Pseudomonas putida Large ribosomal subunit protein uL15 (rplO) [Q88QL6]

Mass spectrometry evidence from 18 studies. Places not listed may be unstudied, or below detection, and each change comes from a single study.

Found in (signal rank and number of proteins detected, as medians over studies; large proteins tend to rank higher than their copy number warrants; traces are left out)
cultured cells; rank 57 of 2000 (17 studies, middle half 38 to 76)

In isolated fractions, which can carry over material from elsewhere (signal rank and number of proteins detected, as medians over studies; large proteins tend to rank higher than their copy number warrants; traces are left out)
cultured cells, membranes; rank 83 of 2400 (1 study)

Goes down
2-aminoethylphosphonate as sole phosphorus source vs low phosphate [membrane-enriched fraction of cultured Pseudomonas putida BIRD-1 ΔaepXVW mutant cells]: 2.3-fold (n=3)
CRISPRi of PP_0812, PP_0815 vs control strain [Pseudomonas putida KT2440 isoprenol-producing CRISPRi strains]: 1.5-fold (n=3)
CRISPRi of PP_0813, PP_0815, PP_1317 vs control strain [Pseudomonas putida KT2440 isoprenol-producing CRISPRi strains]: 1.7-fold (n=3)
CRISPRi PP_0368+PP_0751+PP_0812+PP_0815 vs control strain [Pseudomonas putida KT2440 CRISPRi strains engineered for isoprenol production]: 1.6-fold (n=3)
CRISPRi PP_0368+PP_0812+PP_0813+PP_0815 vs control strain [Pseudomonas putida KT2440 CRISPRi strains engineered for isoprenol production]: 1.5-fold (n=3)
CRISPRi PP_0812+PP_0815+PP_4189 vs control strain [Pseudomonas putida KT2440 CRISPRi strains engineered for isoprenol production]: 1.5-fold (n=3)
CRISPRi PP_0813+PP_0814+PP_0815 vs control strain [Pseudomonas putida KT2440 CRISPRi strains engineered for isoprenol production]: 1.9-fold (n=3)